Saccharomyces cerevisiae mct1 deletion versus wild type after a shift to raffinose

Diploid BY4743 yeast, wild type or lacking MCT1 and both carrying an empty plasmid, were moved from glucose to raffinose medium and sampled after about 8 h. Mct1 transfers malonyl groups onto acyl carrier protein in mitochondrial fatty acid synthesis. This pathway supplies the octanoyl precursor of lipoic acid, the cofactor of pyruvate dehydrogenase and 2-oxoglutarate dehydrogenase, and supports assembly of respiratory complexes. Raffinose growth relies more on respiration than glucose growth does.

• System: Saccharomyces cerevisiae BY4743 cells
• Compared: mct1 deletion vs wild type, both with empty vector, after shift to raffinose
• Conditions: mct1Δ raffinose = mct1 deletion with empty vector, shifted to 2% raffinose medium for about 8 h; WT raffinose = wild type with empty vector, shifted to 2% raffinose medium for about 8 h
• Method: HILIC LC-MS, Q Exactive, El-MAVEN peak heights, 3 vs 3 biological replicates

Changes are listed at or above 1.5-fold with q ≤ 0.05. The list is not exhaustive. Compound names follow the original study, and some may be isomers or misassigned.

Of 29 compounds compared, 2 were higher and none lower in “mct1Δ raffinose” than in “WT raffinose”.

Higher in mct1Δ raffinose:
{"name": "Citric acid", "fold change": "2.6-fold", "same direction in": "3/3", "q": 0.02}
{"name": "Fumaric acid", "fold change": "2.1-fold", "same direction in": "3/3", "q": 0.02}

Both metabolites that rise are tricarboxylic acid cycle intermediates, citrate and fumarate. This is consistent with a rerouted cycle when lipoate-dependent dehydrogenases and respiration are impaired. Citrate handling across the mitochondrial membrane involves the carrier Ctp1.